# Malate dehydrogenase (5570233) in Aedes aegypti [A0A1S4FIY1]

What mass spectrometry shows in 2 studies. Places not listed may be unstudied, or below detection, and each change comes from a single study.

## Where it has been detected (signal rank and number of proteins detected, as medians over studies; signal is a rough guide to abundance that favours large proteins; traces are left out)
larva	no. 23 of 860 (1 study)
embryo (Aedes aegypti with Wolbachia pipientis)	no. 52 of 1000 (1 study)
testis (Aedes aegypti with Wolbachia pipientis)	no. 120 of 2400 (1 study)